## XP_001927404 (peroxiredoxin-4 isoform X1), Sus scrofa

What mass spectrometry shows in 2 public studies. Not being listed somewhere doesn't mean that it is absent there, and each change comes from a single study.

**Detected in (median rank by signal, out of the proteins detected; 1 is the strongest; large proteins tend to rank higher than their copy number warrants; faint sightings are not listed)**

- liver  no. 280 of 1500 (1 study)
- adenohypophysis  no. 400 of 2600 (1 study)

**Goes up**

- adenohypophysis of 6-month-old pigs; GHR knockout vs wild type: 2.3× (n=4)